Title: Adcyap1 – Pituitary adenylate cyclase-activating polypeptide in Mus musculus

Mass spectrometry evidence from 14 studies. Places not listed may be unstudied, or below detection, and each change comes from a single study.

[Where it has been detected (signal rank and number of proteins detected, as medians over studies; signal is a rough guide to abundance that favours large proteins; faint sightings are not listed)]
cerebrospinal fluid | rank 1100 of 1900 (1 study)
hypothalamus | rank 2300 of 6200 (6 studies, 65 to 3200)
brain | rank 3600 of 8300 (3 studies, 2600 to 5100)
thalamus | rank 4900 of 8800 (1 study)
spinal cord | rank 4500 of 6900 (1 study)

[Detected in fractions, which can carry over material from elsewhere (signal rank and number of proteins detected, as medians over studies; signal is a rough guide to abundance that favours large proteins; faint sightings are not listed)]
brain, peptide fraction (molecular weight cut-off filtrate) | rank 77 of 630 (1 study)

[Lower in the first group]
oxaliplatin (50 uM, 48 h) vs vehicle [cultured dorsal root ganglion explants of adult wild-type mice]: 1.5-fold (n=4)